== TG 50:8 ==

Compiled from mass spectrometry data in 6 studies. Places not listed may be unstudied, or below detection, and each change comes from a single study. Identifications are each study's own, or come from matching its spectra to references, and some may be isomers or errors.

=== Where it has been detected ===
* liver (Mus musculus)  2 studies
* hepatocytes (Homo sapiens)  1 study
* retina (Mus musculus)  1 study
* blood serum (Mus musculus)  1 study
* inguinal adipose tissue (Mus musculus)  1 study
* perigonadal adipose tissue (Mus musculus)  1 study

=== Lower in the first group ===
* aged (112 weeks) vs young (8 weeks), in liver of male C57BL/6J mice: 12× (n=5)
* 8 weeks of endurance training vs sedentary control, in white adipose tissue of adult male F344 rats: 1.6× (n=5)